**Active regulator of SIRT1 (Rps19bp1), Rattus norvegicus**

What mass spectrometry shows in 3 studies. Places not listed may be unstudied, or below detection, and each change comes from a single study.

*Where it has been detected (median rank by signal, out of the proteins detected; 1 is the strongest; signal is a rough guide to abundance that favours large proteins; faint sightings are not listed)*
- INS-1 cells  no. 1700 of 4600 (1 study)
- heart primordium  no. 2500 of 7200 (1 study)
- primitive heart tube  no. 2900 of 7100 (1 study)
- INS-1E cells  no. 4700 of 10000 (1 study)

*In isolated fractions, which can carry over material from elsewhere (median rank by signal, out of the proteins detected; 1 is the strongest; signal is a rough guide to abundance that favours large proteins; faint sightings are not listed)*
- INS-1E cells, nucleus  no. 1200 of 9300 (1 study)

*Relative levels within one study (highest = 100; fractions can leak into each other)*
- fractions of INS-1E cells: nucleus 100, membranes 16, whole 9, cytoplasm 2

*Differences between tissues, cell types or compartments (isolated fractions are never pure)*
- Rattus norvegicus INS-1E cells; cytoplasm vs total lysate: 8.1-fold lower (n=3)
- Rattus norvegicus INS-1E cells; nucleus vs total lysate: 10-fold higher (n=3)